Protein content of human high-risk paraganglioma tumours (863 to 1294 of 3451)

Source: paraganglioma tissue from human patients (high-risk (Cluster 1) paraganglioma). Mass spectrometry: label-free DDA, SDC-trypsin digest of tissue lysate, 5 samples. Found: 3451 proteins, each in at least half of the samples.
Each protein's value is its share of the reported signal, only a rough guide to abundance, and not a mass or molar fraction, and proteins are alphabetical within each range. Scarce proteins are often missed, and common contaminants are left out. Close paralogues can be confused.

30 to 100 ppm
ABCE1
ACADSB
ACE
ACOT7
ACP1
ACTG2
ACTR1B
ADAR
ADD1
ADH1B/ADH1A
ADIRF
AEBP1
AFG3L2
AGK
AGL
AIFM1
AIMP1
AIMP2
AK2
AKAP12
ALDH1B1
ALDH6A1
ANK1
ANK2
ANKFY1
ANP32A
ANXA11
AP1B1
AP1M1
AP2A1
AP2M1
AP3D1
AP3M1
APCS
AQP1
ARFGEF3
ARG2
ARL1
ARL3
ARL6IP5
ARL8A
ARPC1A
ARPC5
ARPC5L
ASMTL
ATL1
ATOX1
ATP5F1D
ATP5ME
ATP5MF
ATP6V1C1
ATP6V1D
ATP6V1F
B4GAT1
BCAP31
BCAT2
BCL2L13
BLVRA
BPNT1
BSG
C4B
C4BPA
C7
CACYBP
CAMK2D
CBX3
CD14
CD44
CD59
CDC37
CIRBP
CISD1
CKMT1A
CMAS
CMPK1
CNP
CNTN1
COASY
COL1A2
COL28A1
COMT
COPE
COPS2
COPS3
COPS4
COPS5
COPS6
CORO1B
CORO1C
COTL1
COX4I1
COX4I2
COX7A2
CPNE1
CRKL
CSNK2A1/CSNK2A3
CSPG4
CSRP2
CTBP1
CTNNA2
CTSG
CUTA
CYFIP1
CYRIB
DBN1
DCPS
DDAH2
DDT/DDTL
DDX3Y
DDX6
DHRS7
DKC1
DLK1
DNAJA1
DNAJA2
DNAJC3
DPP3
DUSP3
DUT
DYNC1LI1
DYNLL1
DYNLRB1/DYNLRB2
DYSF
ECI1
ECI2
ECPAS
EEA1
EFHD2/EFHD1
EFTUD2
EHD1
EIF2S3/EIF2S3B
EIF3D
EIF3F
EIF3M
EIF4A3
EIF4G1
EIF4H
EIF5
EIF6
ELAVL1
ELOC
ENG
EPB41L1
EPB41L2
ERH
ERP44
EZR
FABP5
FAM114A1
FAM120A
FAM162A
FBLL1
FBLN5
FDXR
FKBP3
FKBP4
FLII
FTL
FUBP1
FUS
G3BP1
GBE1
GCN1
GET3
GGT5
GLO1
GNAQ
GNG4
GNPDA1/GNPDA2
GNS
GORASP2
GPD1L
GPS1
GPX1
GPX3
GRPEL1
GTF2I
H1-2
HAGH
HARS1
HDGFL3
HDHD2
HLA-B
HLA-C
HNRNPF
HNRNPH3
HNRNPUL1
HSDL2
HSPH1
IDH3G
IGKV3-15/IGKV3D-15/IGKV3-7/…
IGKV3-20/IGKV3D-20
IMPA1
IMPDH2
IPO7
IPO9
ITGAV
IVD
KANK2
KARS1
KCTD12
KPNA4
L1CAM
LAMP1
LAMTOR5
LETM1
LGALS3
LHPP
LIMS1
LMAN1
LMAN2
LNPK
LYPLA1
MACROD1
MACROH2A2
MAP1LC3B/MAP1LC3B2
MAPK1
MAPK3
MAPRE3
MAPT
MAT2A/MAT1A
MMRN2
MOGS
MPC1
MPP2
MRPL12
MT-CO1
MTAP
MTDH
MTHFD1
MTX2
MXRA7
MYDGF
MYL1/MYL3
MYO1B
MYO1D
MYOF
NACA
NAGA
NAGK
NAMPT
NDRG2
NDUFA10
NDUFA8
NDUFB9
NDUFS2
NDUFV2
NEDD8
NEFM
NES
NIBAN1
NIBAN2
NIF3L1
NIT2
NME3
NMT1
NOL3
NRCAM
OGDHL
OPA1
PAFAH1B3
PARVA
PCCB
PCK2
PDCD6
PDLIM3
PDPR
PEA15
PECAM1
PEPD
PGLYRP2
PGM5
PGRMC1
PGRMC2
PHPT1
PICALM
PIN1
PITPNB
PLIN3
PNPO
PON1
PON2
PPM1F
PPP1CC
PPP1R12A
PPP1R7
PPP2CA/PPP4C/PPP2CB
PPP2CB
PPP2R2A/PPP2R2D
PRCP
PRKRA
PRMT1
PRPS1
PRXL2A
PSIP1
PSMA2
PSMA6
PSMB2
PSMC2
PSMD12
PSMD14
PSMD6
PSMD7
PSPC1
PTGES2
PTPA
RAB10
RAB21
RAB3C
RAB3D
RAB6A/RAB6B
RANBP1
RAP1GDS1
RBM25
RBP1
RDX
RHOC
RO60
RPA1
RPA2
RPL13A
RPL19
RPL21
RPL23A
RPL27
RPL32
RPL35
RPL36
RPL38
RPS10/RPS10P5
RPS20
RPS21
RPS23
RPS24
RPS25
RPS28
RRAS
RTN3
RUFY3
RUVBL2
S100A4
SAE1
SAMM50
SART3
SBDS
SCFD1
SDHAF2
SEC23B
SEPTIN8
SERBP1
SERPINB9
SERPIND1
SF3A1
SF3B2
SH3BGRL3
SKIC8
SKP1
SLC25A24
SNCA
SNRPD1
SNRPD2
SNRPD3
SNRPE
SNRPF
SNU13
SOD3
SORBS3
SPARC
SPTA1
SQOR
SRP14
SRP68
SRSF1
SRSF2
SSBP1
SSR4
STAT1
STAT3
STC1
STEAP4
STOML2
STRAP
STT3A
SUCLG2
SUGT1
SUN2
SYNJ1
SYNPO2
TAGLN3
TARDBP
TBCA
TFG
TGM2
TINAGL1
TLN2
TMED4
TMED9
TMEM14C
TMEM43
TMOD1
TMPO
TMX4
TOM1
TOMM40
TP53BP1
TPR
TPSAB1/TPSB2
TPT1
TRAP1
TSFM
TUBB4A
TWF2
UBA6
UBE2D2/UBE2D3
UBE2I
UBQLN1/UBQLN4
UBR4
UPF1
UQCR10
UQCRB
USP7
USP9X/USP9Y
UTRN
VAPA
VAPB
VGF
VPS13C
VPS29
XPNPEP1
XPO7
YARS1
YBX1